Rgma, Repulsive guidance molecule BMP co-receptor a, Rattus norvegicus

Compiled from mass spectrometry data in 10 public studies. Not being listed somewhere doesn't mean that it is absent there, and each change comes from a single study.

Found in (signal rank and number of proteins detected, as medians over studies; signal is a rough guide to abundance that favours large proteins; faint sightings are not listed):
• cerebrospinal fluid; #420 of 990 (1 study)
• cortical neurons; #2500 of 4700 (1 study)
• cerebellar white matter; #3000 of 4900 (1 study)
• cerebellum molecular layer; #3200 of 5100 (1 study)
• heart; #4500 of 6700 (1 study)
• frontal cortex; #4600 of 6700 (1 study)
• hippocampus; #5300 of 8000 (3 studies, 3000 to 5400)

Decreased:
• 3 days of differentiation vs undifferentiated myoblasts [membrane-enriched fraction of rat L6 myoblast cell line differentiated into myotubes]: 1.5x (n=3)
• Tbx18 transduction vs GFP transduction [neonatal rat ventricular myocytes in culture]: 2.5x (n=5)